Tb927.10.1510 (CCR4-NOT transcription complex subunit 1), Trypanosoma brucei

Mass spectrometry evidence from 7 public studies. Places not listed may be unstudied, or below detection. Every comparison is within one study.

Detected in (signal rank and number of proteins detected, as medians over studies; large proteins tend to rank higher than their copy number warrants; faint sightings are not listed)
bloodstream form; no. 170 of 3900 (1 study)
cultured cells; no. 410 of 3700 (4 studies, 89 to 600)

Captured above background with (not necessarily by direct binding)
streptavidin pull-downs of biotinylated proteins from Trypanosoma brucei bloodstream-form cells; PABP1-TurboID pull-down vs untagged wild-type control: quantified only in PABP1 bait (n=3)
streptavidin pull-downs from procyclic Trypanosoma brucei cells; ALPH1-TurboID (endogenous) vs parental cells without TurboID: quantified only in ALPH1 endogenous (n=2)
streptavidin pull-downs from procyclic Trypanosoma brucei cells; CMGC kinase-TurboID vs parental cells without TurboID: quantified only in CMGC kinase bait (n=3)